ATP2B3, Calcium-transporting ATPase in Sus scrofa [A0A5K1VCX5]

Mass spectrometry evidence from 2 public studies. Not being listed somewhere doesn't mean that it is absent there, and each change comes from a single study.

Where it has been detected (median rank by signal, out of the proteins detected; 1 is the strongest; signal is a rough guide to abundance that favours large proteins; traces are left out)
- cerebral cortex [rank 980 of 4600 (1 study)]
- caudate nucleus [rank 1100 of 5100 (1 study)]
- pituitary gland [rank 2800 of 6400 (1 study)]